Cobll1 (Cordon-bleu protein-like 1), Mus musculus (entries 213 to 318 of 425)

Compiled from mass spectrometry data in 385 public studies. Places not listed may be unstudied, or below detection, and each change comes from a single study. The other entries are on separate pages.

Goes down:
* primary B cells from mouse lymph nodes | activated vs naive | 3.3-fold (n=3)
* CD19+ B cells sorted from lymph nodes of adult C57BL/6 mice | LPS and IL-4 (24 h) vs naive | 1.9-fold (n=3)
* B cells purified from lymph nodes of adult C57BL/6 mice | anti-CD40 (40 h) vs naive | 1.7-fold (n=3)
* B cells purified from lymph nodes of adult C57BL/6 mice | anti-CD40 + IL-4 (40 h) vs naive | 3-fold (n=3)
* B cells purified from lymph nodes of adult C57BL/6 mice | anti-IgM (40 h) vs naive | 3.4-fold (n=3)
* B cells purified from lymph nodes of adult C57BL/6 mice | anti-IgM + anti-CD40 (40 h) vs naive | 4.3-fold (n=3); this study has 2 more such comparisons
* C2C12 mouse myoblast cells | Zbed6 knockout vs wild type | 3-fold
* mouse embryonic fibroblasts and early iPSC colonies during reprogramming with Yamanaka factors | CYLD-deficient vs wild-type, day 3 of reprogramming | 1.5-fold (n=3)
* mouse embryonic fibroblasts and early iPSC colonies during reprogramming with Yamanaka factors | CYLD-deficient vs wild-type, day 4 of reprogramming | 1.9-fold (n=3)
* mouse embryonic fibroblasts and early iPSC colonies during reprogramming with Yamanaka factors | day 3 vs day 0 of reprogramming, wild-type | 2.3-fold (n=3)
* mouse embryonic fibroblasts and early iPSC colonies during reprogramming with Yamanaka factors | day 3 vs day 0 of reprogramming, CYLD-deficient | 2.7-fold (n=3)
* epididymal visceral white adipose tissue of mice | 8 weeks high-fat diet vs 8 weeks regular chow | 4.2-fold (n=5)
* medium conditioned for 24 h by gonadal white adipose tissue adipocytes from high-fat-diet-fed mice | medium from Atg7 knockout adipocytes vs medium from wild type adipocytes, both on high-fat diet | 2.9-fold (n=4)
* RNA-crosslinked protein interface fraction (OOPS) of mouse iKras pancreatic ductal adenocarcinoma cells | Kras G12D induction (doxycycline 24 h) vs uninduced | 1.8-fold (n=6)
* organic phase (non-RNA-bound) protein fraction (OOPS) of mouse iKras pancreatic ductal adenocarcinoma cells | Kras G12D induction (doxycycline 24 h) vs uninduced | 1.6-fold (n=8)
* mitochondria isolated from liver of adult C3H/HeJ mice | DEN-induced tumor vs saline-treated liver | 4.4-fold (n=8)
* mitochondria isolated from liver of adult C3H/HeJ mice | DEN-induced tumor vs nontumor tissue of DEN-treated mice | 3.4-fold (n=9)
* cytoplasmic fraction of livers from 3-month-old C57BL/6 mice | hepatocyte-specific Atg7 knockout vs control | 2.2-fold
* mouse MH22a hepatoma cells | tirapazamine-resistant subline (kept in 5 µM tirapazamine) vs parental line | 1.5-fold (n=3)
* pancreas of mice | cerulein-induced acute pancreatitis vs sham | 1.6-fold (n=6)
* primary myoblasts isolated from mouse gastrocnemius muscle and expanded in culture | ERK inhibitor (24 h) vs DMSO | quantified only in DMSO control (n=3)
* right ventricle of mice | Pkp2 conditional knockout vs control | 1.4-fold (n=5)
* sorted male germ cells from mouse testis | zygotene vs leptotene spermatocytes | 6.5-fold (n=3)

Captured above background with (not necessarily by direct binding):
* streptavidin pull-downs of biotinylated proteins from cortex of adult mice with astrocyte-specific AAV expression | astrocyte TurboID pull-down vs tdTomato control pull-down, both PBS-injected | 2.5-fold (n=3)
* streptavidin pull-downs of biotinylated proteins from mouse im-PSC-C2 pancreatic fibroblasts | BirA*-palladin proximity labelling vs BirA* control | 2.2-fold (n=3)
* ChIP pull-downs of crosslinked chromatin from mouse liver | TRF2 ChIP vs IgG ChIP | 21-fold (n=4)
* anti-FLAG pull-downs from cultured mouse primary neurons | FLAG-Egr1-uORF pull-down vs NIF control pull-down, without cLTP | 4-fold (n=3)

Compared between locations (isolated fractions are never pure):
* extracellular vesicles from mouse 4T1 breast cancer cells | MoVes vs small EVs | 2-fold lower (n=3)
* extracellular vesicles from mouse 4T1 breast cancer cells | MoVes vs large EVs | 2.8-fold lower (n=3)
* Mus musculus | isolated brain endothelial cells vs full brain tissue | 530-fold higher (n=4)
* Mus musculus | cerebellum vs frontal cortex | 1.9-fold higher (n=8)
* Mus musculus | distal vs proximal colon epithelium | 2.6-fold lower (n=4)
* Mus musculus | dorsal spinal cord vs dorsal root ganglia | 2.5-fold lower (n=6)
* Mus musculus | kidney vs brain | 3.5-fold higher (n=2)
* Mus musculus | kidney vs brain | 4-fold higher (n=2)
* Mus musculus | abscess vs cortex, 4 days post infection | 4.3-fold lower (n=3)
* hepatocytes sorted by CD73 and E-cadherin from mouse liver | lobule layer 8 vs lobule layer 1 | 1.6-fold lower (n=5)
* Mus musculus | liver vs brain | 1.9-fold higher (n=2)
* Mus musculus | liver vs brain | 2.7-fold higher (n=2)
* Mus musculus nuclear extract | lung vs liver, ZT7 | 1.7-fold lower (n=3)
* Mus musculus T-cell blasts | TIS vs parental cell lysate | 17-fold higher (n=3)
* Mus musculus T-cell blasts | exosomes vs parental cell lysate | 21-fold higher (n=3)
* Mus musculus T-cell blasts | TIS vs parental cell lysate | 15-fold higher (n=3)
* Mus musculus T-cell blasts | exosomes vs parental cell lysate | 4.8-fold higher (n=3)

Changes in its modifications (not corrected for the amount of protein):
* S1028 phosphorylation (Q3UMF0): mouse 3T3-L1 adipocytes differentiated in culture | insulin (100 nM, 10 min) vs no insulin, in control cells | 1.7-fold higher (n=6)
* S1028 phosphorylation (Q3UMF0): mouse 3T3-L1 adipocytes differentiated in culture | insulin (100 nM, 10 min) vs no insulin, in MPQ-treated cells | 1.8-fold higher (n=4)
* S1028 phosphorylation (Q3UMF0): mouse 3T3-L1 adipocytes differentiated in culture | dexamethasone vs untreated, both insulin-stimulated | 2.1-fold higher (n=4)
* S1028 phosphorylation (Q3UMF0): mouse 3T3-L1 adipocytes differentiated in culture | dexamethasone vs untreated, both unstimulated | 2.5-fold higher (n=4)
* S1028 phosphorylation (Q3UMF0): mouse 3T3-L1 adipocytes differentiated in culture | TNF vs untreated, both unstimulated | 1.8-fold higher (n=4)
* S1028 phosphorylation (Q3UMF0): quiescent primary lung fibroblasts from mice, grown to confluence in culture | 450 mOsm/l medium vs 350 mOsm/l control, both at 37 °C | 1.4-fold higher (n=2)
* S1028 phosphorylation (Q3UMF0): quiescent primary lung fibroblasts from mice, grown to confluence in culture | 32 °C vs 37 °C, both in 350 mOsm/l medium | 1.7-fold higher (n=2)
* S1028 phosphorylation (Q3UMF0): mouse NMuMG mammary epithelial cells stably expressing the indicated construct | Fgfr2 lacking exon 18 overexpression vs GFP | 1.5-fold lower (n=4)
* S1044 phosphorylation (Q3UMF0): mouse 3T3-L1 adipocytes differentiated in culture | dexamethasone vs untreated, both insulin-stimulated | 2.3-fold higher (n=4)
* S1044 phosphorylation (Q3UMF0): mouse 3T3-L1 adipocytes differentiated in culture | dexamethasone vs untreated, both unstimulated | 2.7-fold higher (n=4)
* S1044 phosphorylation (Q3UMF0): quiescent primary lung fibroblasts from mice, grown to confluence in culture | 32 °C vs 37 °C, both in 350 mOsm/l medium | 1.4-fold higher (n=2)
* S1060 phosphorylation (Q3UMF0): mouse 3T3-L1 adipocytes differentiated in culture | dexamethasone vs untreated, both insulin-stimulated | 2.4-fold higher (n=4)
* S1060 phosphorylation (Q3UMF0): mouse 3T3-L1 adipocytes differentiated in culture | dexamethasone vs untreated, both unstimulated | 3-fold higher (n=4)
* S1092 phosphorylation (Q3UMF0): 3T3-L1 adipocytes differentiated in culture from fibroblasts | insulin stimulation vs no insulin, both untreated | 1.7-fold higher (n=4)
* S1092 phosphorylation (Q3UMF0): mouse 3T3-L1 adipocytes differentiated in culture | insulin (100 nM, 10 min) vs no insulin, in control cells | 1.8-fold higher (n=6)
* S1092 phosphorylation (Q3UMF0): mouse 3T3-L1 adipocytes differentiated in culture | insulin (100 nM, 10 min) vs no insulin, in MPQ-treated cells | 2.2-fold higher (n=4)
* S1092 phosphorylation (Q3UMF0): mouse 3T3-L1 adipocytes differentiated in culture | dexamethasone vs untreated, both insulin-stimulated | 2-fold higher (n=4)
* S1092 phosphorylation (Q3UMF0): mouse 3T3-L1 adipocytes differentiated in culture | antimycin A vs untreated, both insulin-stimulated | 1.6-fold lower (n=4)
* S1092 phosphorylation (Q3UMF0): mouse 3T3-L1 adipocytes differentiated in culture | dexamethasone vs untreated, both unstimulated | 2.6-fold higher (n=4)
* S1092 phosphorylation (Q3UMF0): hippocampus of adult male C57BL/6N mice | pilocarpine-induced status epilepticus vs mock treatment, both 4 h after, diazepam given to both | 1.4-fold higher (n=4)
* S1092 phosphorylation (Q3UMF0): mouse NIH3T3 cell clones stably expressing human Erk1 | BVD-523 vs no inhibitor, wild-type Erk1, day 3 | 2.5-fold lower (n=3)
* S1215 phosphorylation (Q3UMF0): mouse 3T3-L1 adipocytes differentiated in culture | dexamethasone vs untreated, both insulin-stimulated | 2-fold higher (n=4)
* S1215 phosphorylation (Q3UMF0): mouse 3T3-L1 adipocytes differentiated in culture | dexamethasone vs untreated, both unstimulated | 2.6-fold higher (n=4)
* S1215 phosphorylation (Q3UMF0): quiescent primary lung fibroblasts from mice, grown to confluence in culture | 450 mOsm/l medium vs 350 mOsm/l control, both at 37 °C | 1.4-fold higher (n=2)
* S1215 phosphorylation (Q3UMF0): mouse NIH3T3 cell clones stably expressing human Erk1 | day 3 vs day 1 after plating, Erk1 R84H | 2.5-fold lower (n=3)
* S1215 phosphorylation (Q3UMF0): mouse NIH3T3 cell clones stably expressing human Erk1 | BVD-523 vs no inhibitor, Erk1 R84S, day 3 | 2.8-fold lower (n=3)
* S1215 phosphorylation (Q3UMF0): mouse NMuMG mammary epithelial cells stably expressing the indicated construct | Fgfr2 lacking exon 18 overexpression vs GFP | 1.6-fold lower (n=4)
* S1215 phosphorylation (Q3UMF0): mouse NMuMG mammary epithelial cells stably expressing the indicated construct | Fgfr2 lacking exon 18 vs full-length Fgfr2 | 1.7-fold lower (n=4)
* S1266 phosphorylation (Q3UMF0): mouse 3T3-L1 adipocytes differentiated in culture | dexamethasone vs untreated, both insulin-stimulated | 2.5-fold higher (n=4)
* S1266 phosphorylation (Q3UMF0): mouse 3T3-L1 adipocytes differentiated in culture | antimycin A vs untreated, both insulin-stimulated | 1.8-fold lower (n=4)
* S1266 phosphorylation (Q3UMF0): mouse 3T3-L1 adipocytes differentiated in culture | dexamethasone vs untreated, both unstimulated | 2.2-fold higher (n=4)
* S1266 phosphorylation (Q3UMF0): mouse NIH3T3 cell clones stably expressing human Erk1 | BVD-523 vs no inhibitor, Erk1 R84S, day 3 | 7.6-fold lower (n=3)
* S300 phosphorylation (Q3UMF0): mouse 3T3-L1 adipocytes differentiated in culture | chronic insulin vs untreated, both insulin-stimulated | 1.9-fold higher (n=4)
* S300 phosphorylation (Q3UMF0): mouse 3T3-L1 adipocytes differentiated in culture | dexamethasone vs untreated, both insulin-stimulated | 3.5-fold higher (n=4)
* S300 phosphorylation (Q3UMF0): mouse 3T3-L1 adipocytes differentiated in culture | dexamethasone vs untreated, both unstimulated | 2.1-fold higher (n=4)
* S300 phosphorylation (Q3UMF0): liver of mice | long-acting glucagon analogue vs vehicle, chow diet | 3.4-fold lower (n=4)
* S300 phosphorylation (Q3UMF0): mouse NMuMG mammary epithelial cells stably expressing the indicated construct | Fgfr2 lacking exon 18 overexpression vs GFP | 1.7-fold lower (n=4)
* S300 phosphorylation (Q3UMF0): mouse NMuMG mammary epithelial cells stably expressing the indicated construct | Fgfr2 lacking exon 18 vs full-length Fgfr2 | 1.6-fold lower (n=4)
* S300 phosphorylation (Q3UMF0): mouse NMuMG mammary epithelial cells stably expressing the indicated construct | Fgfr2 lacking exon 18 fused to Bicc1 vs full-length Fgfr2 fused to Bicc1 | 1.7-fold lower (n=3)
* S313 phosphorylation (Q3UMF0): mouse NMuMG mammary epithelial cells stably expressing the indicated construct | Fgfr2 lacking exon 18 overexpression vs GFP | 2.3-fold lower (n=4)
* S313 phosphorylation (Q3UMF0): mouse NMuMG mammary epithelial cells stably expressing the indicated construct | Fgfr2 lacking exon 18 vs full-length Fgfr2 | 1.8-fold lower (n=4)
* S359 phosphorylation (Q3UMF0): hearts of 15-week-old male FVB mice | ErbB2 knock-in with ERRα knockout vs wild type | 5.6-fold higher (n=5)
* S359 phosphorylation (Q3UMF0): mouse NIH3T3 cell clones stably expressing human Erk1 | day 3 vs day 1 after plating, Erk1 R84H | 11-fold lower (n=3)
* S359 phosphorylation (Q3UMF0): mouse NIH3T3 cell clones stably expressing human Erk1 | BVD-523 vs no inhibitor, wild-type Erk1, day 3 | 5.7-fold lower (n=3)
* S359 phosphorylation (Q3UMF0): isolated pancreatic islets of mice | norepinephrine (30 min) vs untreated | 1.4-fold lower (n=3)
* S366 phosphorylation (Q3UMF0): hearts of 15-week-old male FVB mice | ErbB2 knock-in with ERRα knockout vs wild type | 3.7-fold higher (n=5)
* S366 phosphorylation (Q3UMF0): quiescent primary lung fibroblasts from mice, grown to confluence in culture | 450 mOsm/l medium vs 350 mOsm/l control, both at 37 °C | 1.8-fold higher (n=2)
* S366 phosphorylation (Q3UMF0): mouse mammary tumour cells with a conditional p38a (Mapk14) allele, SILAC-labelled cultures, phosphopeptide-enriched | p38a deletion (4-hydroxytamoxifen) vs ethanol vehicle | 2.7-fold lower (n=7)
* S366 phosphorylation (Q3UMF0): mouse NIH3T3 cell clones stably expressing human Erk1 | day 3 vs day 1 after plating, Erk1 R84H | 2.4-fold lower (n=3)
* S366 phosphorylation (Q3UMF0): mouse NIH3T3 cell clones stably expressing human Erk1 | BVD-523 vs no inhibitor, Erk1 R84S, day 3 | 3.5-fold lower (n=3)
* S366 phosphorylation (Q3UMF0): mouse NMuMG mammary epithelial cells stably expressing the indicated construct | Fgfr2 lacking exon 18 overexpression vs GFP | 2-fold lower (n=4)
* S366 phosphorylation (Q3UMF0): mouse NMuMG mammary epithelial cells stably expressing the indicated construct | Fgfr2 lacking exon 18 vs full-length Fgfr2 | 1.8-fold lower (n=4)
* S366 phosphorylation (Q3UMF0): mouse NMuMG mammary epithelial cells stably expressing the indicated construct | Fgfr2 lacking exon 18 fused to Bicc1 vs full-length Fgfr2 fused to Bicc1 | 1.5-fold lower (n=3)
* S374 phosphorylation (Q3UMF0): left ventricle tissue of adult mice | enalapril and metoprolol vs saline, in sham-operated mice | 2.3-fold higher (n=6)
* S374 phosphorylation (Q3UMF0): mouse NMuMG mammary epithelial cells stably expressing the indicated construct | Fgfr2 lacking exon 18 overexpression vs GFP | quantified only in GFP control (n=4)
* S384 phosphorylation (Q3UMF0): mouse 3T3-L1 adipocytes differentiated in culture | insulin (100 nM, 10 min) vs no insulin, in control cells | 2.5-fold higher (n=6)
* S384 phosphorylation (Q3UMF0): mouse 3T3-L1 adipocytes differentiated in culture | insulin (100 nM, 10 min) vs no insulin, in dexamethasone-treated cells | 1.5-fold higher (n=4)
* S384 phosphorylation (Q3UMF0): mouse 3T3-L1 adipocytes differentiated in culture | insulin (100 nM, 10 min) vs no insulin, in MPQ-treated cells | 2.9-fold higher (n=4)
* S384 phosphorylation (Q3UMF0): mouse 3T3-L1 adipocytes differentiated in culture | insulin (100 nM, 10 min) vs no insulin, in antimycin A-treated cells | 1.7-fold higher (n=4); this study has 3 more such comparisons
* S384 phosphorylation (Q3UMF0): hearts of 15-week-old male FVB mice | ErbB2 knock-in with ERRα knockout vs wild type | 3-fold higher (n=5)
* S384 phosphorylation (Q3UMF0): mouse NIH3T3 cell clones stably expressing human Erk1 | day 3 vs day 1 after plating, Erk1 R84H | 12-fold lower (n=3)
* S384 phosphorylation (Q3UMF0): mouse NIH3T3 cell clones stably expressing human Erk1 | BVD-523 vs no inhibitor, Erk1 R84S, day 3 | 8.3-fold lower (n=3)